Title: Homo sapiens Mitochondrial carrier homolog 1 (MTCH1) (entries 1 to 265 of 797)

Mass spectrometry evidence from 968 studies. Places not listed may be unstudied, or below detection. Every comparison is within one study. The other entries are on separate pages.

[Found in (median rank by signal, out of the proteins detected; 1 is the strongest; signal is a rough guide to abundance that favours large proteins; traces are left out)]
  placental villi (Homo sapiens with Zika virus); rank 40 of 3200 (1 study)
  placental villi; rank 51 of 3200 (1 study)
  cardiac microtissue; rank 110 of 3300 (1 study)
  temporal cortex; rank 440 of 4800 (2 studies, 380 to 510)
  Merkel cell carcinoma xenograft tumor (Homo sapiens with Mus musculus); rank 780 of 11000 (1 study)
  iPSC-derived endothelial cells; rank 630 of 6700 (1 study)
  temporal artery; rank 550 of 4200 (1 study)
  anterior lens capsule; rank 660 of 5500 (1 study)
  OV231 cells; rank 800 of 7200 (1 study)
  MDA-MB-435 cells; rank 430 of 2000 (1 study)
  iPSC-derived cardioids; rank 680 of 4600 (1 study)
  prefrontal cortex; rank 740 of 5000 (2 studies, 730 to 740)
  pluripotent stem cells; rank 820 of 5600 (1 study)
  perirhinal cortex; rank 760 of 4900 (1 study)
  lung microvascular endothelial cells; rank 740 of 4600 (1 study)
  LX-2 cells; rank 970 of 7300 (2 studies, 540 to 1400)
  iPSC-derived midbrain progenitor cells; rank 930 of 6700 (1 study)
  Calu-3 cells; rank 1000 of 7400 (2 studies)
  thoracic aorta; rank 980 of 6800 (1 study)
  AC16 cells; rank 990 of 6500 (2 studies, 860 to 1100)
  iPSC-derived dopaminergic neurons; rank 1200 of 8800 (1 study)
  brainstem; rank 810 of 4000 (1 study)
  occipital artery; rank 830 of 4200 (1 study)
  proximal tubular epithelial cells; rank 1000 of 6400 (1 study)
  left ventricle; rank 930 of 5000 (5 studies, 780 to 2500)
  RH36 cells; rank 860 of 4300 (1 study)
  C3A cells; rank 780 of 3400 (1 study)
  SK-HEP-1 cells; rank 800 of 3600 (1 study)
  dentate gyrus; rank 940 of 4900 (1 study)
  NCI-H660 cells; rank 1300 of 9500 (1 study)
  placenta barrier model; rank 1100 of 7000 (1 study)
  Purkinje cells; rank 800 of 3400 (1 study)
  MDA-MB-415 cells; rank 880 of 4000 (1 study)
  IMR-90 cells; rank 1200 of 7500 (1 study)
  oocytes; rank 610 of 1900 (1 study)
  MFM223 and MDA-MB-231 cells; rank 1200 of 6900 (1 study)
  fibroblasts (Homo sapiens with Human betaherpesvirus 5); rank 1200 of 6900 (1 study)
  synovial membrane; rank 1200 of 7000 (1 study)
  PEO1 cells; rank 1100 of 6300 (1 study)
  craniopharyngioma; rank 880 of 3600 (1 study)
  OVCAR-3 cells; rank 1400 of 8700 (2 studies, 760 to 2000)
  jejunal enterocytes; rank 1200 of 6200 (1 study)
  MKL-1 cells (Homo sapiens with Merkel cell polyomavirus); rank 950 of 3900 (1 study)
  mesangial cells; rank 1300 of 6800 (1 study)
  right atrial appendage; rank 960 of 3900 (1 study)
  valve interstitial cells; rank 1300 of 7600 (1 study)
  293T cells; rank 1300 of 7600 (1 study)
  differentiated neurons; rank 880 of 3200 (1 study)
  fibroblasts; rank 1200 of 5700 (6 studies, 1100 to 4600)
  293T cells (Homo sapiens with Severe acute respiratory syndrome coronavirus 2); rank 1400 of 7600 (1 study)
  CA1 region of hippocampus; rank 1200 of 5300 (1 study)
  LGG275 astrocytoma cells; rank 1200 of 5300 (1 study)
  OMM2.3 cells; rank 920 of 3300 (1 study)
  adipocytes; rank 980 of 3700 (2 studies, 980 to 990)
  patient-derived tumoroids; rank 1300 of 6600 (1 study)
  Hs 578T cells; rank 1200 of 5800 (1 study)
  QBI-293 cells; rank 1400 of 7000 (1 study)
  bile duct; rank 1100 of 4600 (1 study)
  BT-20 cells; rank 1300 of 6000 (2 studies, 950 to 1600)
  Huh7 cells (Homo sapiens with Severe acute respiratory syndrome coronavirus 2); rank 1400 of 7600 (1 study)
  cerebral cortex; rank 1200 of 5500 (5 studies, 690 to 1500)
  SNU-387 cells; rank 1300 of 6300 (2 studies, 1000 to 1600)
  primary hepatocytes; rank 1200 of 4900 (3 studies, 1000 to 2500)
  myospheres; rank 840 of 2500 (1 study)
  pancreatic islets; rank 1300 of 5800 (2 studies, 980 to 1600)
  cardiac fibroblasts; rank 1100 of 3900 (1 study)
  K029A cells; rank 1400 of 6600 (1 study)
  KURAMOCHI cells; rank 1200 of 5100 (1 study)
  hepatic stellate cells; rank 1400 of 6400 (1 study)
  skin tumor; rank 1400 of 6500 (1 study)
  interventricular septum; rank 1300 of 5400 (1 study)
  kidney; rank 1200 of 4500 (3 studies, 670 to 1400)
  induced hepatocytes; rank 1300 of 5900 (1 study)
  cerebellum; rank 1000 of 3500 (4 studies, 760 to 1300)
  HFF-1 cells (Homo sapiens with Human betaherpesvirus 5); rank 1300 of 5100 (1 study)
  NCI-H23 cells; rank 1400 of 6100 (2 studies)
  differentiated neural progenitor cells; rank 1400 of 5900 (1 study)
  WaGa cells (Homo sapiens with Merkel cell polyomavirus); rank 1200 of 4200 (1 study)
  entorhinal cortex; rank 1300 of 4800 (1 study)
  liver spheroids; rank 1400 of 5900 (1 study)
  Calu-3 cells (Homo sapiens with Severe acute respiratory syndrome coronavirus 2); rank 1600 of 7400 (4 studies, 1000 to 2000)
  jejunal enteroids; rank 1600 of 6700 (1 study)
  BT-474 cells; rank 1700 of 7700 (2 studies, 1500 to 1800)
  hippocampal graft (Homo sapiens with Mus musculus); rank 1700 of 7600 (1 study)
  white matter; rank 1200 of 3600 (3 studies, 1100 to 1400)
  BE(2)-C cells; rank 1700 of 7400 (1 study)
  EBC-1 cells; rank 1600 of 7100 (1 study)
  meninges; rank 960 of 2400 (1 study)
  intermediate monocytes; rank 1200 of 4100 (1 study)
  small airway; rank 1000 of 2600 (1 study)
  HK-2 cells; rank 1400 of 4600 (2 studies, 1300 to 1400)
  olfactory bulb; rank 1100 of 3000 (2 studies, 690 to 1500)
  retina; rank 1300 of 4100 (2 studies)
  Huh7 cells; rank 1700 of 7300 (10 studies, middle half 1200 to 3000)
  RMG-1 cells; rank 1000 of 2500 (1 study)
  N/TERT-1 keratinocytes; rank 1700 of 6900 (1 study)
  HEK293 Flp-In cells; rank 1800 of 8400 (1 study)
  articular chondrocytes; rank 1700 of 7200 (1 study)
  iPSC-derived cardiomyocytes; rank 1600 of 6000 (7 studies, 1100 to 2900)
  brain; rank 1400 of 4700 (5 studies, 500 to 1900)
  iPSC-derived astrocytes; rank 1700 of 6800 (4 studies, 1200 to 2000)
  HepaRG cells; rank 960 of 2200 (3 studies, 930 to 990)
  kidney cortex; rank 1400 of 4600 (2 studies)
  colorectal tumor; rank 1800 of 8000 (2 studies, 1400 to 2300)
  neural stem cells; rank 1900 of 8400 (2 studies, 1700 to 2000)
  H441 cells; rank 1800 of 7600 (3 studies, 1100 to 3400)
  NCI-H2030 cells; rank 1500 of 5600 (2 studies, 1400 to 1700)
  KM12SM cells; rank 1700 of 6700 (1 study)
  prostate cancer organoids; rank 1700 of 7100 (1 study)
  hippocampus; rank 1300 of 4200 (3 studies, 1000 to 2400)
  SF188 cells; rank 1100 of 2800 (1 study)
  glioma stem cells; rank 1800 of 7000 (3 studies, 1700 to 4100)
  OVSAHO cells; rank 1500 of 5000 (1 study)
  SK-OV-3 cells; rank 1500 of 4900 (2 studies, 1100 to 1800)
  iPSC-derived cardiomyocyte differentiation culture; rank 1400 of 4400 (1 study)
  premotor cortex; rank 1300 of 3700 (1 study)
  HSMM-C3 cells; rank 1400 of 4100 (1 study)
  thyroid gland; rank 1400 of 4100 (2 studies, 920 to 1800)
  BT-549 cells; rank 1800 of 7000 (3 studies, 1400 to 2800)
  carotid atherosclerotic plaque; rank 1400 of 4400 (1 study)
  left ventricle myocardium; rank 1100 of 2700 (2 studies, 1000 to 1200)
  high-grade glioma; rank 1500 of 4600 (1 study)
  JHOC-5 cells; rank 1800 of 6900 (2 studies, 1700 to 1900)
  heart left ventricle; rank 1400 of 4300 (4 studies, 500 to 2100)
  lung adenocarcinoma cells; rank 1800 of 7100 (2 studies, 1800 to 1900)
  glioblastoma cells; rank 1800 of 7200 (3 studies, 1800 to 3700)
  PNT1A cells; rank 1600 of 5300 (1 study)
  substantia nigra; rank 1500 of 5000 (2 studies, 860 to 2200)
  DKFZ-BT40 cells; rank 1600 of 5600 (1 study)
  iPSC-derived cardiac cells; rank 1800 of 6800 (1 study)
  induced neurons; rank 1700 of 5900 (5 studies, 1500 to 3400)
  cancer-associated fibroblasts; rank 1800 of 6700 (2 studies, 1100 to 2500)
  DKFZ-BT66 cells; rank 1700 of 5700 (1 study)
  SW1463 cells; rank 2000 of 8600 (1 study)
  D283 Med cells; rank 2200 of 9600 (1 study)
  RD cells; rank 1900 of 7700 (2 studies, 1400 to 2500)
  MEG-01 cells; rank 1900 of 7300 (2 studies, 1700 to 2100)
  SNU-423 cells; rank 1800 of 6600 (1 study)
  NCI-H1975 cells; rank 1600 of 5500 (2 studies, 1400 to 1800)
  tumor pericytes; rank 1700 of 5600 (1 study)
  SK-MEL-147 cells; rank 2000 of 8000 (1 study)
  adrenal medulla; rank 1100 of 2400 (1 study)
  ES-2 cells; rank 1600 of 4800 (1 study)
  exocrine pancreas; rank 1700 of 5800 (2 studies, 1600 to 1800)
  jejunal mucosa; rank 1800 of 6400 (1 study)
  MKN45 cells; rank 1100 of 2400 (1 study)
  stem cell-derived cardiomyocyte aggregates; rank 1400 of 4000 (1 study)
  HFE145 cells; rank 1100 of 2400 (1 study)
  SW1990 cells; rank 1900 of 7000 (1 study)
  intestinal organoid monolayers (Homo sapiens with microbial community); rank 1800 of 6300 (1 study)
  prostate cancer cells; rank 2100 of 8400 (2 studies, 1900 to 2300)
  3D bone model; rank 1300 of 3300 (1 study)
  metastatic pancreatic ductal adenocarcinoma tumor; rank 1900 of 7000 (1 study)
  iPSC-derived macrophages; rank 1500 of 4500 (4 studies, 1200 to 3700)
  CaOV3 cells; rank 1600 of 5000 (1 study)
  heart; rank 1400 of 3500 (4 studies, 840 to 1900)
  right atrium; rank 1700 of 5200 (2 studies, 1200 to 2100)
  triple-negative breast cancer cells; rank 1100 of 2300 (1 study)
  iPSC-derived neurons; rank 1900 of 6800 (6 studies, 1200 to 3600)
  liver sinusoidal endothelial cells; rank 1900 of 6800 (1 study)
  cultured adipocytes; rank 1800 of 6000 (1 study)
  epidermal keratinocytes; rank 1400 of 3400 (2 studies, 1300 to 1500)
  CuFi-5 cells; rank 1400 of 3700 (1 study)
  urothelial tumoroids; rank 1500 of 3800 (1 study)
  granulosa cells; rank 1500 of 4000 (4 studies, 1200 to 1900)
  dermal fibroblasts; rank 1700 of 5300 (10 studies, middle half 1300 to 2200)
  HepG2 cells; rank 2000 of 6700 (17 studies, middle half 1600 to 2200)
  diffuse intrinsic pontine glioma cells; rank 1200 of 2600 (1 study)
  NIH:OVCAR-3 cells; rank 1700 of 4900 (1 study)
  THP-1 macrophages; rank 1700 of 4900 (7 studies, 1200 to 4300)
  pancreatic neuroendocrine neoplasm; rank 2000 of 7000 (1 study)
  colon goblet cells; rank 2000 of 6800 (1 study)
  WM239A cells; rank 2000 of 7200 (1 study)
  induced pluripotent stem cells; rank 2100 of 7500 (16 studies, middle half 1900 to 2500)
  skin fibroblasts; rank 1600 of 4400 (7 studies, 1100 to 2200)
  hepatocytes; rank 1500 of 3500 (7 studies, 890 to 1700)
  TT cells; rank 2200 of 8100 (1 study)
  2-cell embryo; rank 1900 of 6100 (1 study)
  adrenal gland; rank 2000 of 6300 (3 studies, 1300 to 2000)
  GSC456 glioblastoma stem cells; rank 2100 of 7000 (1 study)
  cardiac organoids; rank 1800 of 5200 (2 studies, 1600 to 2000)
  Flp-In T-REx 293 cells; rank 2300 of 8300 (1 study)
  HPAC cells; rank 2000 of 6100 (1 study)
  exocrine pancreas parenchyma; rank 1900 of 5900 (1 study)
  A431 cells; rank 2200 of 7900 (3 studies, 2100 to 2500)
  A549 cells (Homo sapiens with Influenza A virus); rank 2300 of 8600 (3 studies, 2200 to 2800)
  OE33 cells; rank 1800 of 5500 (1 study)
  bladder cancer cell lines; rank 1700 of 4900 (1 study)
  Huh7 cells (Homo sapiens with MERS coronavirus); rank 2100 of 6900 (1 study)
  urothelial tumor cells; rank 1500 of 3700 (1 study)
  RCC4 cells; rank 2000 of 6300 (1 study)
  amygdala; rank 1000 of 1700 (1 study)
  endothelial colony forming cells; rank 2300 of 8300 (1 study)
  ovarian tumor; rank 2200 of 7300 (3 studies, 1200 to 2300)
  U2OS cells; rank 2000 of 6500 (14 studies, middle half 1700 to 2500)
  T24 cells; rank 2200 of 7700 (2 studies, 1800 to 2700)
  H1299 cells; rank 2200 of 7300 (3 studies, 1300 to 2800)
  SK-MEL-28 cells; rank 2100 of 7000 (2 studies, 1500 to 2700)
  MDA-MB-468 cells; rank 2100 of 6700 (3 studies, 2000 to 3300)
  embryonic stem cells; rank 2200 of 7100 (6 studies, 1100 to 2600)
  liver; rank 1800 of 4800 (16 studies, middle half 1400 to 2100)
  honeycomb cyst airway; rank 1500 of 3500 (1 study)
  HFF-1 cells; rank 1900 of 5400 (3 studies, 1600 to 1900)
  organotypic epidermis; rank 2100 of 6700 (1 study)
  AsPC-1 cells; rank 2100 of 6700 (1 study)
  iPSC-derived astrocytes (Homo sapiens with JC polyomavirus); rank 2300 of 7600 (1 study)
  iPSC-derived neural cells; rank 2400 of 8300 (1 study)
  PC-3 cells; rank 2100 of 6400 (9 studies, middle half 1700 to 2500)
  ARPE-19 cells; rank 2100 of 6600 (2 studies, 1800 to 2500)
  neuroepithelial stem cells; rank 1500 of 3200 (1 study)
  pancreatic cancer cells; rank 2000 of 5900 (2 studies, 1800 to 2200)
  mobilized peripheral blood CD34+ cells; rank 2400 of 8300 (1 study)
  trophectoderm-like cells; rank 2400 of 8600 (1 study)
  breast cell lines; rank 1300 of 2300 (1 study)
  skin; rank 1900 of 5200 (3 studies, 1600 to 2200)
  ReN-derived astrocytes; rank 1300 of 2300 (1 study)
  EGI-1 cells; rank 2000 of 5800 (1 study)
  epithelium overlying fibroblastic foci; rank 1300 of 2500 (1 study)
  lung; rank 2000 of 5800 (5 studies, 1400 to 2500)
  UPMM2 cells; rank 1500 of 3000 (1 study)
  kidney tubules; rank 1900 of 5000 (1 study)
  kidney tubulointerstitium; rank 2200 of 6800 (1 study)
  pancreas; rank 1800 of 4500 (5 studies, 1400 to 3400)
  right ventricle myocardium; rank 1400 of 2600 (1 study)
  MRC-5 cells; rank 2100 of 5900 (1 study)
  MO3.13 cells; rank 1500 of 3200 (1 study)
  liver metastasis; rank 2300 of 7000 (1 study)
  telencephalic organoids; rank 2100 of 5900 (1 study)
  EA.hy926 cells; rank 2400 of 7900 (2 studies, 1700 to 3100)
  teratoma; rank 1600 of 3400 (1 study)
  HD-MB03 cells; rank 1800 of 4300 (2 studies, 1700 to 1900)
  KYSE-270 cells; rank 2500 of 8300 (1 study)
  HT-29 cells; rank 2300 of 7500 (5 studies, 560 to 4000)
  HPNE cells; rank 1900 of 4900 (1 study)
  HEK293 cells; rank 2200 of 6800 (36 studies, middle half 1900 to 2700)
  SU.86.86 cells; rank 2400 of 7900 (1 study)
  MRC-5 cells (Homo sapiens with Simian adenovirus Y25 with Severe acute respiratory syndrome coronavirus 2); rank 2100 of 5900 (1 study)
  limbal epithelial stem cells; rank 1800 of 4100 (1 study)
  dermal microvascular endothelial cells; rank 2200 of 6700 (2 studies, 2200 to 2300)
  MCF-7 cells; rank 2200 of 6400 (19 studies, middle half 1800 to 2900)
  glioblastoma primary cells; rank 1500 of 3200 (1 study)
  olfactory mucosa; rank 1600 of 3300 (1 study)
  UPMM3 cells; rank 1600 of 3200 (1 study)
  BJ-5ta cells; rank 2200 of 6400 (1 study)
  glioblastoma stem cells; rank 1400 of 2500 (1 study)
  T47D cells; rank 2100 of 5700 (4 studies, 1600 to 2500)
  MCF10A cells; rank 2300 of 6800 (6 studies, 1800 to 3000)
  Caco-2 cells; rank 1900 of 4500 (5 studies, 1600 to 2500)
  medulloblastoma tumor; rank 2500 of 8300 (1 study)
  hESC-derived organoids; rank 2400 of 7200 (1 study)
  microglia; rank 2400 of 7200 (1 study)
  A673 cells; rank 2200 of 5900 (2 studies, 1600 to 2800)
  skin organoid epidermis; rank 2400 of 7100 (1 study)
  iPSC-derived midbrain dopaminergic neurons; rank 2300 of 6800 (2 studies, 2200 to 2400)
  umbilical vein endothelial cells; rank 2200 of 5900 (3 studies, 1700 to 4300)
  COR-L24 cells; rank 2600 of 8500 (1 study)
  VCaP cells; rank 2300 of 6300 (2 studies, 2200 to 2400)
  iris; rank 1500 of 2800 (1 study)
  blood outgrowth endothelial cells; rank 2600 of 8300 (1 study)
  HaCaT cells; rank 2300 of 6600 (5 studies, 1200 to 4000)
  cholangiocytes; rank 2500 of 7500 (1 study)
  motor cortex; rank 1600 of 3000 (1 study)
  iPS cells; rank 2400 of 7100 (2 studies, 2100 to 2800)
  aortic valve; rank 1800 of 3800 (1 study)
  medulloblastoma; rank 2500 of 7700 (2 studies)